Title: FACT complex subunit (Supt16h), Rattus norvegicus

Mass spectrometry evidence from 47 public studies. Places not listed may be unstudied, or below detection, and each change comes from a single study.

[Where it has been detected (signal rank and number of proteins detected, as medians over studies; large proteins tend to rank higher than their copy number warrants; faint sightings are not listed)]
• heart primordium  #200 of 7200 (1 study)
• primitive heart tube  #360 of 7100 (1 study)
• thymus  #270 of 3800 (1 study)
• astrocytes  #550 of 3700 (1 study)
• INS-1 cells  #660 of 5000 (1 study)
• neurointermediate lobe of pituitary  #800 of 7400 (2 studies, 480 to 1100)
• INS-1E cells  #1200 of 6300 (2 studies, 660 to 1700)
• cultured neuronal cells  #1300 of 6300 (1 study)
• oligodendrocyte precursor cells  #940 of 3400 (1 study)
• R28 cells  #1200 of 4200 (1 study)
• PC12 cells  #1200 of 3700 (2 studies, 830 to 1600)
• cortical neurons  #1500 of 4700 (1 study)
• NR8383 cells  #1800 of 6000 (1 study)
• spermatocytes  #1700 of 4300 (1 study)
• cardiomyocytes  #1600 of 4000 (3 studies, 990 to 2400)
• spermatids  #1700 of 4200 (1 study)
• frontal cortex  #2200 of 6700 (1 study)
• cardiomyocyte-neuron co-culture  #1400 of 2500 (1 study)
• liver  #1700 of 3500 (3 studies, 1500 to 2500)
• hippocampus  #2600 of 8000 (3 studies, 2500 to 4500)
• cardiac fibroblasts  #1600 of 2800 (1 study)
• testis  #2200 of 4400 (2 studies, 2200 to 2300)
• bone marrow mesenchymal stromal cells  #2900 of 7300 (1 study)
• Sertoli cells  #2300 of 4400 (1 study)
• submandibular gland  #2400 of 4700 (1 study)
• heart  #2700 of 5500 (2 studies, 2300 to 3100)
• prostate  #2200 of 3900 (1 study)
• glomerulus  #2900 of 6200 (1 study)
• spinal cord  #3200 of 6700 (2 studies, 2400 to 3900)
• cerebellum molecular layer  #2800 of 5100 (1 study)
• atrial cardiomyocytes  #2600 of 4400 (1 study)
• kidney tubules  #3100 of 5900 (1 study)
• lung  #3000 of 5100 (1 study)
• medial prefrontal cortex  #3000 of 4500 (1 study)
• trigeminal ganglion  #3100 of 4800 (1 study)
• medial amygdala  #3000 of 4500 (1 study)

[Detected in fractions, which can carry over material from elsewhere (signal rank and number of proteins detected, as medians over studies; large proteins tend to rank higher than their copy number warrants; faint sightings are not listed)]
• INS-1E cells, membranes  #570 of 9300 (1 study)
• L6 myoblasts, membranes  #870 of 6200 (1 study)
• INS-1E cells, nucleus  #1100 of 9300 (1 study)

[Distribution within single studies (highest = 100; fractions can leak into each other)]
• testis 100, skeletal muscle 61, lung 61, kidney 36
• fractions of INS-1E cells: membranes 100, nucleus 63, whole 28, cytoplasm 5

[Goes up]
• bile acid diet (1% w/w, 10 days) vs control diet [colonic epithelial cells isolated from male Wistar Munich rats]: 1.3× (n=5)
• Tbx18 transduction vs GFP transduction [neonatal rat ventricular myocytes in culture]: 1.3× (n=5)

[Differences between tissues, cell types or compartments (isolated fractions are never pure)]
• defect callus with scaffold vs contralateral bone, diabetic rats, 21 days [femoral bone tissue of rats]: 2.2× lower (n=4)
• cytoplasm vs total lysate [Rattus norvegicus INS-1E cells]: 7.7× lower (n=3)
• membrane fraction vs total lysate [Rattus norvegicus INS-1E cells]: 2.9× higher (n=3)
• nucleus vs total lysate [Rattus norvegicus INS-1E cells]: 2.1× higher (n=3)
• testis vs kidney [Rattus norvegicus]: 2.7× higher (n=4)

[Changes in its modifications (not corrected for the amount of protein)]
• S982 and/or S986 phosphorylation (D4A4J0): aripiprazole vs untreated [differentiated rat L6 myotubes]: 1.5× higher (n=4)